CAT5 5-demethoxyubiquinone hydroxylase, mitochondrial, Saccharomyces cerevisiae

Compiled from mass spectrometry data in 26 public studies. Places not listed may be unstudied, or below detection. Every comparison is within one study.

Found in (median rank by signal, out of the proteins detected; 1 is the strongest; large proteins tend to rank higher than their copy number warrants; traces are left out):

- cultured cells	rank 2200 of 3900 (20 studies, middle half 2000 to 2400)

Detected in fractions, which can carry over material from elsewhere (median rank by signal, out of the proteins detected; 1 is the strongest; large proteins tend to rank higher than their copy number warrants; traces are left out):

- cultured cells, mitochondria	rank 440 of 2100 (2 studies, 360 to 520)

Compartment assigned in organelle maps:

- mitochondrion	yeast cells

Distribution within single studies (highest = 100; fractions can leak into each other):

- fractions of cultured cells: carbonate-washed membranes 100, ER membranes, Rtn1 immunoisolation 79, crude membranes 66, whole 39
- fractions of cultured cells: 3,000 g pellet 100, 1,000 g pellet 75, 6,000 g pellet 20

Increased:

- wild-type Saccharomyces cerevisiae cells grown in SCD medium; tunicamycin (4 h) vs untreated: 1.9-fold (n=4)
- whole-cell homogenate of Saccharomyces cerevisiae (strain SSY122) cells grown in SCD medium; 8 mM DTT (2 h) vs untreated: 1.8-fold (n=3)
- Saccharomyces cerevisiae cells; ethanol vs glucose as carbon source, wild type: quantified only in WT ethanol (n=4)
- Saccharomyces cerevisiae cells; strain YSy764 vs wild-type BY4741, both in SC medium: 1.8-fold (n=3)

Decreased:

- Saccharomyces cerevisiae BY4741 yeast cells; spe1 deletion vs wild type, both under 6 h nitrogen starvation: quantified only in wild type (n=4)
- mitochondria isolated from Saccharomyces cerevisiae YPH499 cells; 37 °C vs 23 °C in wild type: 1.8-fold (n=4)

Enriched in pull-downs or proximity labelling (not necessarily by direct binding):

- cobalt-affinity pull-downs from UV-irradiated Saccharomyces cerevisiae W303 cells; His-Hsc82 pull-down vs untagged strain pull-down: 7.4-fold (n=3)
- cobalt-affinity pull-downs from UV-irradiated Saccharomyces cerevisiae W303 cells; His-Hsp90-Bpa pull-down vs untagged strain pull-down: 4-fold (n=3)